## Homo sapiens MGAT5B Alpha-1,6-mannosylglycoprotein 6-beta-N-acetylglucosaminyltransferase B

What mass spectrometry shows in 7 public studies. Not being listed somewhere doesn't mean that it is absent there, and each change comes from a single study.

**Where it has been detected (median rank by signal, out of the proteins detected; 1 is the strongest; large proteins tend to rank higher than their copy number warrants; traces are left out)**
- iPSC-derived cardiomyocytes  #3000 of 6000 (1 study)

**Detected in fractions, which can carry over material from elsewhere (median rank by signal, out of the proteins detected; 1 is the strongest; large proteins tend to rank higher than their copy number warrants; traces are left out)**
- MCF-12F cells, mitochondria  #600 of 2100 (1 study)
- MDA-MB-231 cells, mitochondria  #620 of 2100 (1 study)

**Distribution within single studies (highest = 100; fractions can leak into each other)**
- MDA-MB-157 cells 100, HCC1143 cells 38, BT-20 cells 36, SUM149PT cells 31, down to T47D cells 14

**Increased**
- human OMM2.5 uveal melanoma cells expressing Cas9 with a doxycycline-inducible CDS2 sgRNA; doxycycline-induced CDS2 knockout vs DMSO vehicle: 1.4-fold (n=3)
- human U251 glioblastoma cells under continuous temozolomide treatment; temozolomide for 6 days vs untreated: 14-fold (n=5)
- human U251 glioblastoma cells under continuous temozolomide treatment; temozolomide for 10 days vs untreated: 3-fold (n=5)

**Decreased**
- H9 human embryonic stem cells differentiating into induced neurons by NGN2 induction; day 1 vs day 0 of neuronal differentiation: 1.5-fold (n=2)
- H9 human embryonic stem cells differentiating into induced neurons by NGN2 induction; day 2 vs day 0 of neuronal differentiation: 2.2-fold (n=2)
- H9 human embryonic stem cells differentiating into induced neurons by NGN2 induction; day 4 vs day 0 of neuronal differentiation: 2.4-fold (n=2)
- H9 human embryonic stem cells differentiating into induced neurons by NGN2 induction; day 6 vs day 0 of neuronal differentiation: 2.4-fold (n=2); this study has 3 more such comparisons

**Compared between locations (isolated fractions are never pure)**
- Homo sapiens A549 cells; late vs early endosomes, infected without amphotericin B: 2.1-fold lower (n=3)